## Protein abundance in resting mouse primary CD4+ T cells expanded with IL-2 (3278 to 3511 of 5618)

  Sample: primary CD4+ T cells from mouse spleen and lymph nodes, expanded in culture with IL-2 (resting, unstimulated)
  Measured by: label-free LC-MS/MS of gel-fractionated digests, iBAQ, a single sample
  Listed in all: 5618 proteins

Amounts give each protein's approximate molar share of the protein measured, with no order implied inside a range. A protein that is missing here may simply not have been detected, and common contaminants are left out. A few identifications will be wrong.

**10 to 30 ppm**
Acsf2 (Medium-chain acyl-CoA ligase ACSF2, mitochondrial) [Q8VCW8]; Agfg2 (Arf-GAP domain and FG repeat-containing protein 2) [Q80WC7]; Akna (Microtubule organization protein AKNA) [Q80VW7]; Alg5 (Dolichyl-phosphate beta-glucosyltransferase) [Q9DB25]; Anapc5 (Anaphase-promoting complex subunit 5) [Q8BTZ4]; Apip (Methylthioribulose-1-phosphate dehydratase) [Q9WVQ5]; Arap1 (Arf-GAP with Rho-GAP domain, ANK repeat and PH domain-containing protein 1) [Q4LDD4]; Arhgap17 (Rho GTPase-activating protein 17) [Q3UIA2]; Arih2 (E3 ubiquitin-protein ligase ARIH2) [Q9Z1K6]; Arl8a (ADP-ribosylation factor-like protein 8A) [Q8VEH3]; Armc8 (Armadillo repeat-containing protein 8) [Q9DBR3]; Arpc1a (Actin-related protein 2/3 complex subunit 1A) [Q9R0Q6].
Asap1 (Arf-GAP with SH3 domain, ANK repeat and PH domain-containing protein 1) [Q9QWY8]; Asf1a (Histone chaperone ASF1A) [Q9CQE6]; Atg3 (Ubiquitin-like-conjugating enzyme ATG3) [Q9CPX6]; Atp11b (Phospholipid-transporting ATPase IF) [Q6DFW5]; Bid (BH3-interacting domain death agonist) [P70444]; Cblb (E3 ubiquitin-protein ligase CBL-B) [Q3TTA7]; Ccdc69 (Coiled-coil domain-containing protein 69) [Q3TCJ8]; Ccdc86 (Coiled-coil domain-containing protein 86) [Q9JJ89]; Ccdc93 (Coiled-coil domain-containing protein 93) [Q7TQK5]; Ccnl2 (Cyclin-L2) [Q9JJA7]; Cdca5 (Sororin) [Q9CPY3]; Cdk13 (Cyclin-dependent kinase 13) [Q69ZA1].
Cenpe (Centromere-associated protein E) [Q6RT24]; Chd2 (Chromodomain-helicase-DNA-binding protein 2) [E9PZM4]; Cit (Citron Rho-interacting kinase) [P49025]; Clasp2 (CLIP-associating protein 2) [Q8BRT1]; Clpx (ATP-dependent clpX-like chaperone, mitochondrial) [Q9JHS4]; Cog5 (Conserved oligomeric Golgi complex subunit 5) [Q8C0L8]; Cog7 (Conserved oligomeric Golgi complex subunit 7) [Q3UM29]; Commd9 (COMM domain-containing protein 9) [Q8K2Q0]; Coq9 (Ubiquinone biosynthesis protein COQ9, mitochondrial) [Q8K1Z0]; Cript (Cysteine-rich PDZ-binding protein) [O70333]; Crk (Adapter molecule crk) [Q64010]; Crybg1 (Crystallin beta-gamma domain containing 1) [E9PVP1].
Cst3 (Cystatin-C) [P21460]; Ctdspl2 (CTD small phosphatase-like protein 2) [Q8BG15]; Ctla2a (Protein CTLA-2-alpha) [P12399]; Cul4a (Cullin-4A) [Q3TCH7]; Dcaf13 (DDB1- and CUL4-associated factor 13) [Q6PAC3]; Dcakd (Dephospho-CoA kinase domain-containing protein) [Q8BHC4]; Ddb2 (DNA damage-binding protein 2) [Q99J79]; Ddx3y (ATP-dependent RNA helicase DDX3Y) [Q62095]; Ddx52 (Probable ATP-dependent RNA helicase DDX52) [Q8K301]; Dennd4c (DENN domain-containing protein 4C) [A6H8H2]; Dhcr7 (7-dehydrocholesterol reductase) [O88455]; Dnaaf5 (Dynein axonemal assembly factor 5) [B9EJR8].
Dnaja3 (DnaJ homolog subfamily A member 3, mitochondrial) [Q99M87]; Dnajc10 (DnaJ homolog subfamily C member 10) [Q9DC23]; Dpp8 (Dipeptidyl peptidase 8) [Q80YA7]; Eif4enif1 (Eukaryotic translation initiation factor 4E transporter) [Q9EST3]; Eif4g3 (Eukaryotic translation initiation factor 4 gamma 3) [Q80XI3]; Elp3 (Elongator complex protein 3) [Q9CZX0]; Elp6 (Elongator complex protein 6) [Q8BK75]; Emc4 (ER membrane protein complex subunit 4) [Q9CZX9]; Eno3 (Beta-enolase) [P21550]; Exoc2 (Exocyst complex component 2) [Q9D4H1]; Fbxo6 (F-box only protein 6) [Q9QZN4]; Fcf1 (rRNA-processing protein FCF1 homolog) [Q9CTH6].
Fto (Alpha-ketoglutarate-dependent dioxygenase FTO) [Q8BGW1]; Fxr2 (RNA-binding protein FXR2) [Q9WVR4]; Gabpb1 (GA-binding protein subunit beta-1) [Q00420]; Galnt1 (Polypeptide N-acetylgalactosaminyltransferase 1) [O08912]; Gata3 (Trans-acting T-cell-specific transcription factor GATA-3) [P23772]; Gbe1 (1,4-alpha-glucan-branching enzyme) [Q9D6Y9]; Gcc2 (GRIP and coiled-coil domain-containing protein 2) [Q8CHG3]; Gemin2 (Gem-associated protein 2) [Q9CQQ4]; Gemin4 (Gem (Nuclear organelle) associated protein 4) [Q6P6L6]; Gemin7 (Gem-associated protein 7) [Q9CWY4]; Gga1 (ADP-ribosylation factor-binding protein GGA1) [Q8R0H9]; Ggct (Gamma-glutamylcyclotransferase) [Q9D7X8].
Ggps1 (Geranylgeranyl pyrophosphate synthase) [Q9WTN0]; Glul (Glutamine synthetase) [P15105]; Gnpat (Dihydroxyacetone phosphate acyltransferase) [P98192]; Golga2 (Golgin subfamily A member 2) [Q921M4]; Gphn (Gephyrin) [Q8BUV3]; Gtf2e2 (General transcription factor IIE subunit 2) [Q9D902]; Haus5 (HAUS augmin-like complex subunit 5) [Q9D786]; Hdhd5 (Haloacid dehalogenase-like hydrolase domain-containing 5) [Q91WM2]; Heatr6 (HEAT repeat-containing protein 6) [Q6P1G0]; Hemk2 (Methyltransferase HEMK2) [Q6SKR2]; Hip1r (Huntingtin-interacting protein 1-related protein) [Q9JKY5]; Hus1 (Checkpoint protein HUS1) [Q8BQY8].
Il2rg (Cytokine receptor common subunit gamma) [P34902]; Ilvbl (2-hydroxyacyl-CoA lyase 2) [Q8BU33]; Ints4 (Integrator complex subunit 4) [Q8CIM8]; Ipcef1 (Interactor protein for cytohesin exchange factors 1) [Q5DU31]; Ipo8 (Importin-8) [Q7TMY7]; Iscu (Iron-sulfur cluster assembly enzyme ISCU) [Q9D7P6]; Itga6 (Integrin alpha-6) [Q61739]; Kat8 (Histone acetyltransferase KAT8) [Q9D1P2]; Kctd12 (BTB/POZ domain-containing protein KCTD12) [Q6WVG3]; Kdm3a (Lysine-specific demethylase 3A) [Q6PCM1]; Kdm6a (Lysine-specific demethylase 6A) [O70546]; Keap1 (Kelch-like ECH-associated protein 1) [Q9Z2X8].
Kin (DNA/RNA-binding protein KIN17) [Q8K339]; Lactb (Serine beta-lactamase-like protein LACTB, mitochondrial) [Q9EP89]; Lpp (Lipoma-preferred partner homolog) [Q8BFW7]; Lsm1 (U6 snRNA-associated Sm-like protein LSm1) [Q8VC85]; Man2b2 (Epididymis-specific alpha-mannosidase) [O54782]; Map4k2 (Mitogen-activated protein kinase kinase kinase kinase 2) [Q61161]; Mapre2 (Microtubule-associated protein RP/EB family member 2) [Q8R001]; Mboat7 (Membrane-bound acylglycerophosphatidylinositol O-acyltransferase MBOAT7) [Q8CHK3]; Med23 (Mediator of RNA polymerase II transcription subunit 23) [Q80YQ2]; Mettl16 (RNA N(6)-adenosine-methyltransferase METTL16) [Q9CQG2]; Mettl3 (N(6)-adenosine-methyltransferase catalytic subunit METTL3) [Q8C3P7]; Mgmt (Methylated-DNA--protein-cysteine methyltransferase) [P26187].
Mlh1 (DNA mismatch repair protein Mlh1) [Q9JK91]; Mrpl20 (Large ribosomal subunit protein bL20m) [Q9CQL4]; Mrpl40 (Large ribosomal subunit protein mL40) [Q9Z2Q5]; Mrpl48 (Large ribosomal subunit protein mL48) [Q8JZS9]; Mrpl49 (Large ribosomal subunit protein mL49) [Q9CQ40]; Mrpl54 (Large ribosomal subunit protein mL54) [Q9CPW3]; Mrps5 (Small ribosomal subunit protein uS5m) [Q99N87]; Mrps9 (Small ribosomal subunit protein uS9m) [Q9D7N3]; Mtmr3 (Phosphatidylinositol-3,5-bisphosphate 3-phosphatase MTMR3) [Q8K296]; Mtnd4 (NADH-ubiquinone oxidoreductase chain 4) [P03911]; Mtnd5 (NADH-ubiquinone oxidoreductase chain 5) [P03921]; Myef2 (Myelin expression factor 2) [Q8C854].
Mzt1 (Mitotic-spindle organizing protein 1) [Q8BUR9]; Naa11 (N-alpha-acetyltransferase 11) [Q3UX61]; Naa16 (N-alpha-acetyltransferase 16, NatA auxiliary subunit) [Q9DBB4]; Naa20 (N-alpha-acetyltransferase 20) [P61600]; Naa38 (N-alpha-acetyltransferase 38, NatC auxiliary subunit) [Q9D2U5]; Napg (Gamma-soluble NSF attachment protein) [Q9CWZ7]; Nat2 (Arylamine N-acetyltransferase 2) [P50295]; Ndufv3 (NADH:ubiquinone oxidoreductase core subunit V3) [Q3U422]; Nemf (Ribosome quality control complex subunit NEMF) [Q8CCP0]; Nhlrc2 (NHL repeat-containing protein 2) [Q8BZW8]; Nol8 (Nucleolar protein 8) [Q3UHX0]; Nop14 (Nucleolar protein 14) [Q8R3N1].
Nsmce1 (Non-structural maintenance of chromosomes element 1 homolog) [Q9D720]; Nt5e (5'-nucleotidase) [Q61503]; Otulin (Ubiquitin thioesterase otulin) [Q3UCV8]; Paip2 (Polyadenylate-binding protein-interacting protein 2) [Q9D6V8]; Parp2 (Poly [ADP-ribose] polymerase 2) [O88554]; Paxip1 (PAX-interacting protein 1) [Q6NZQ4]; Pdhx (Pyruvate dehydrogenase protein X component, mitochondrial) [Q8BKZ9]; Pdrg1 (p53 and DNA damage-regulated protein 1) [P59048]; Pdxdc1 (Pyridoxal-dependent decarboxylase domain-containing protein 1) [Q99K01]; Pdzd11 (PDZ domain-containing protein 11) [Q9CZG9]; Pecam1 (Platelet endothelial cell adhesion molecule) [Q08481]; Phf3 (PHD finger protein 3) [B2RQG2].
Pnpo (Pyridoxine-5'-phosphate oxidase) [Q91XF0]; Pofut1 (GDP-fucose protein O-fucosyltransferase 1) [Q91ZW2]; Pomp (Proteasome maturation protein) [Q9CQT5]; Pop5 (Ribonuclease P/MRP protein subunit POP5) [Q9DB28]; Ppm1b (Protein phosphatase 1B) [Q99NF7]; Ppp1r10 (Serine/threonine-protein phosphatase 1 regulatory subunit 10) [Q80W00]; Ppp2r5c (Serine/threonine-protein phosphatase 2A 56 kDa regulatory subunit gamma isoform) [Q60996]; Ppp3cb (Serine/threonine-protein phosphatase 2B catalytic subunit beta isoform) [P48453]; Ppp4r3b (Serine/threonine-protein phosphatase 4 regulatory subunit 3B) [Q922R5]; Prcp (Lysosomal Pro-X carboxypeptidase) [Q7TMR0]; Prorsd1 (Prolyl-tRNA synthetase associated domain-containing protein 1) [Q9D820]; Prrc2a (Protein PRRC2A) [Q7TSC1].
Ptpn23 (Tyrosine-protein phosphatase non-receptor type 23) [Q6PB44]; Pts (6-pyruvoyl tetrahydrobiopterin synthase) [Q9R1Z7]; Rabgap1 (Rab GTPase-activating protein 1) [A2AWA9]; Racgap1 (Rac GTPase-activating protein 1) [Q9WVM1]; Rbm5 (RNA-binding protein 5) [Q91YE7]; Rbms1 (RNA-binding motif, single-stranded-interacting protein 1) [Q91W59]; Rcn2 (Reticulocalbin-2) [Q8BP92]; Rcor1 (REST corepressor 1) [Q8CFE3]; Rmdn1 (Regulator of microtubule dynamics protein 1) [Q9DCV4]; Rnf123 (E3 ubiquitin-protein ligase RNF123) [Q5XPI3]; Rnf31 (E3 ubiquitin-protein ligase RNF31) [Q924T7]; Rpap3 (RNA polymerase II-associated protein 3) [Q9D706].
Rprd2 (Regulation of nuclear pre-mRNA domain-containing protein 2) [Q6NXI6]; Rrp7a (Ribosomal RNA-processing protein 7 homolog A) [Q9D1C9]; Rwdd4 (RWD domain-containing protein 4) [Q9CPR1]; Sap130 (Histone deacetylase complex subunit SAP130) [Q8BIH0]; Sars2 (Serine--tRNA ligase, mitochondrial) [Q9JJL8]; Scarb2 (Lysosome membrane protein 2) [O35114]; Sco1 (Protein SCO1 homolog, mitochondrial) [Q5SUC9]; Scrn2 (Secernin-2) [Q8VCA8]; Sh2d2a (SH2 domain-containing protein 2A) [Q9QXK9]; Shc1 (SHC-transforming protein 1) [P98083]; Sirt2 (NAD-dependent protein deacetylase sirtuin-2) [Q8VDQ8]; Slc38a1 (Sodium-coupled neutral amino acid symporter 1) [Q8K2P7].
Slc4a1ap (Solute carrier family 4 (anion exchanger), member 1, adaptor protein) [E9PX68]; Slc4a7 (Sodium bicarbonate cotransporter 3) [Q8BTY2]; Snx27 (Sorting nexin-27) [Q3UHD6]; Sp2 (Transcription factor Sp2) [Q9D2H6]; Spag9 (C-Jun-amino-terminal kinase-interacting protein 4) [Q58A65]; Spin1 (Spindlin-1) [Q61142]; Spout1 (28S rRNA (uridine-N(3))-methyltransferase) [Q3UHX9]; Srcap (Snf2-related CREBBP activator protein) [A0A087WNL7]; Srpra (Signal recognition particle receptor subunit alpha) [Q9DBG7]; Srprb (Signal recognition particle receptor subunit beta) [P47758]; Ssbp2 (Single-stranded DNA-binding protein 2) [Q9CYZ8]; Stn1 (CST complex subunit STN1) [Q8K2X3].
Strn4 (Striatin-4) [P58404]; Suox (Sulfite oxidase, mitochondrial) [Q8R086]; Suv39h1 (Histone-lysine N-methyltransferase SUV39H1) [O54864]; Syne3 (Nesprin-3) [Q4FZC9]; Synrg (Synergin, gamma) [V9GX40]; Taf4 (TATA-box binding protein associated factor 4) [E9QAP7]; Taf5 (Transcription initiation factor TFIID subunit 5) [Q8C092]; Taf8 (Transcription initiation factor TFIID subunit 8) [Q9EQH4]; Tbc1d10b (TBC1 domain family member 10B) [Q8BHL3]; Tbl2 (Transducin beta-like protein 2) [Q9R099]; Tbrg4 (FAST kinase domain-containing protein 4) [Q91YM4]; Tcf7 (Transcription factor 7) [Q00417].
Tcirg1 (V-type proton ATPase subunit a) [Q9JHF5]; Terf2 (Telomeric repeat-binding factor 2) [O35144]; Thada (tRNA (32-2'-O)-methyltransferase regulator THADA) [A8C756]; Thap11 (THAP domain-containing protein 11) [Q9JJD0]; Thoc3 (THO complex subunit 3) [Q8VE80]; Timm22 (Mitochondrial import inner membrane translocase subunit Tim22) [Q9CQ85]; Tor1aip2 (Torsin-1A-interacting protein 2, isoform IFRG15) [Q9ER81]; Trappc2l (Trafficking protein particle complex subunit 2-like protein) [Q9JME7]; Trmt6 (tRNA (adenine(58)-N(1))-methyltransferase non-catalytic subunit TRM6) [Q8CE96]; Trpc4ap (Short transient receptor potential channel 4-associated protein) [Q9JLV2]; Tut7 (Terminal uridylyltransferase 7) [Q5BLK4]; Ube3c (Ubiquitin-protein ligase E3C) [Q80U95].
Ubfd1 (Ubiquitin domain-containing protein UBFD1) [Q78JW9]; Ubp1 (Upstream-binding protein 1) [Q811S7]; Ugdh (UDP-glucose 6-dehydrogenase) [O70475]; Usp25 (Ubiquitin carboxyl-terminal hydrolase 25) [P57080]; Uxt (Protein UXT) [Q9WTZ0]; Vps13c (Intermembrane lipid transfer protein VPS13C) [Q8BX70]; Vps51 (Vacuolar protein sorting-associated protein 51 homolog) [Q3UVL4]; Wdr4 (tRNA (guanine-N(7)-)-methyltransferase non-catalytic subunit WDR4) [Q9EP82]; Wdr46 (WD repeat-containing protein 46) [Q9Z0H1]; Wdr55 (WD repeat-containing protein 55) [Q9CX97]; Wdr70 (WD repeat-containing protein 70) [Q3TWF6]; Xpo6 (Exportin-6) [Q924Z6].
Yme1l1 (ATP-dependent zinc metalloprotease YME1L1) [O88967]; Ythdf3 (YTH domain-containing family protein 3) [Q8BYK6]; Zbtb7b (Zinc finger and BTB domain-containing protein 7B) [Q64321]; Zc3h13 (Zinc finger CCCH domain-containing protein 13) [E9Q784]; Zmiz1 (Zinc finger MIZ domain-containing protein 1) [Q6P1E1]; Znf330 (Zinc finger protein 330) [Q922H9].